== COX7A2 Cytochrome c oxidase subunit 7A2, mitochondrial in Equus caballus ==

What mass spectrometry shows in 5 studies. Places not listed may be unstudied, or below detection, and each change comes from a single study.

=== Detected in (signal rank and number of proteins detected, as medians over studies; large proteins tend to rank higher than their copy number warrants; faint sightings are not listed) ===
  sperm; no. 84 of 200 (1 study)
  right ventricle; no. 730 of 4600 (1 study)
  right atrium; no. 840 of 3900 (2 studies, 610 to 1100)
  left atrium; no. 740 of 3100 (3 studies, 410 to 910)
  left ventricle; no. 820 of 3600 (2 studies, 750 to 890)
  deep digital flexor tendon; no. 1300 of 3900 (1 study)
  superficial digital flexor tendon; no. 2300 of 4600 (1 study)
  common digital extensor tendon; no. 2600 of 3800 (1 study)

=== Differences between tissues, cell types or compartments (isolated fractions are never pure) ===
  deep digital flexor tendon vs common digital extensor tendon [Equus caballus]: 2.6x higher (n=19)